**Flavobacterium johnsoniae Fjoh_1490, TonB-dependent receptor, plug**

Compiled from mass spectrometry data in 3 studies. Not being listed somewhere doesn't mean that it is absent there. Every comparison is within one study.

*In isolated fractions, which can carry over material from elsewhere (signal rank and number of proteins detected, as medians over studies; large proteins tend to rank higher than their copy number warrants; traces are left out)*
  cultured cells, outer membrane — rank 19 of 1800 (1 study)
  cultured cells, membranes — rank 150 of 1700 (2 studies)
  cultured cells, soluble fraction — rank 460 of 2400 (1 study)

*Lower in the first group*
  membranes of Flavobacterium johnsoniae UW101 bamA depletion strain grown in CYE medium | BamA depletion (aTC removed 6 h) vs BamA induced (with aTC) | 4× (n=3)